Title: Adgrg4 Adhesion G-protein coupled receptor G4, Mus musculus

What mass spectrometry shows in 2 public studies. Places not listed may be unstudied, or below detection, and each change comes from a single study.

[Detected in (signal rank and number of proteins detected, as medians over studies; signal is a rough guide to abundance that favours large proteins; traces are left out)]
small intestine	no. 640 of 6000 (2 studies, 130 to 1100)
large intestine	no. 810 of 7300 (1 study)
stomach	no. 1400 of 7100 (1 study)

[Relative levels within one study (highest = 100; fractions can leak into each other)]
small intestine 100, liver 40, large intestine 31, stomach 19, down to lung 1